Proteins co-precipitated with p53 from cross-linked nuclei of starved human HepG2 hepatoma cells, compared with an IgG control

Human HepG2 hepatoma cells were starved for 24 h in a salt solution containing only 1 g/l glucose and HEPES, with no serum or amino acids. Under these conditions p53 is stabilised and accumulates in the nucleus. Cells were cross-linked with formaldehyde and nuclei isolated. Complexes were then immunoprecipitated with the DO-1 anti-p53 antibody or an isotype-matched IgG control (RIME).

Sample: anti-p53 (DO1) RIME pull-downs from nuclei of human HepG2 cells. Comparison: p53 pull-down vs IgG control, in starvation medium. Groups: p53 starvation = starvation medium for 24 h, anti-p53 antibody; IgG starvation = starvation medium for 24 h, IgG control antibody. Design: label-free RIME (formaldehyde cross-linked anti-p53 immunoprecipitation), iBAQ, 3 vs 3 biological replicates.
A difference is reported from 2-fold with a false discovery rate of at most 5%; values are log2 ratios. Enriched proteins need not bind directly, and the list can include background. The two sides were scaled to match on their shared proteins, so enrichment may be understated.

Of 321 proteins tested, 70 were enriched.

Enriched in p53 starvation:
UTRN: +6.4; ZFYVE16: +6.3; EEA1: +6.0; OS9: +6.0; PI4KA: +6.0; KIF21A: +5.4; ANKFY1: +5.4; PCM1: +4.9; TLN1: +4.7; RAD50: +4.6; TPR: +4.6; NUP155: +4.4; OGDH: +3.7; MYH9: +3.5; SEL1L: +3.4; TRIM25: +3.3; DSP: +3.3; CLTC: +3.0; AHNAK: +3.0; OFD1: +2.9; KIF5B: +2.8; ACSL4: +2.5; SEC31A: +2.3; VIL1: +2.3.
NUP210: +2.2; FLNB: +2.2; SPTBN1: +2.2; DLST: +2.1; STIP1: +2.0; CTNNB1: +1.8; DDX17: +1.8; PKM: +1.7; LASP1: +1.7; HNRNPL: +1.6; ALDOC: +1.5; AKR1C3: +1.4; ALDOA: +1.3; FASN: +1.2.

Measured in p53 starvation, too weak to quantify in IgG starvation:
RPL15: 3/3 replicates; TP53: 3/3 replicates; SNTB1: 3/3 replicates; HGS: 3/3 replicates; NUP35: 3/3 replicates; RASAL2: 3/3 replicates; RPL28: 3/3 replicates; RAE1: 3/3 replicates; EHBP1: 3/3 replicates; CLTA: 3/3 replicates; PPP1CC: 3/3 replicates; PEX14: 3/3 replicates; MAPK1: 3/3 replicates; STAM: 3/3 replicates.
RAB5A: 3/3 replicates; UGP2: 3/3 replicates; PPP1R21: 3/3 replicates; ILK: 3/3 replicates; AGFG2: 3/3 replicates; RNPS1: 3/3 replicates; LPP: 3/3 replicates; TNS3: 3/3 replicates; KANK1: 3/3 replicates; SF1: 3/3 replicates; IDH1: 3/3 replicates; RAB14: 3/3 replicates; PPP1CA: 3/3 replicates; CC2D1A: 3/3 replicates.
ECH1: 3/3 replicates; NUP153: 3/3 replicates; SRC: 3/3 replicates; PPP4R1: 3/3 replicates.

p53 itself was detected only in the p53 pull-downs. Besides endosomal and cytoskeletal proteins, the enriched rows include several nuclear pore components (TPR, NUP155, NUP210, NUP35, RAE1), the DNA-repair protein RAD50 and the phosphatase PPP1CC. The mitochondrial 2-oxoglutarate dehydrogenase subunits OGDH and DLST also appear, which is unexpected for a nuclear preparation.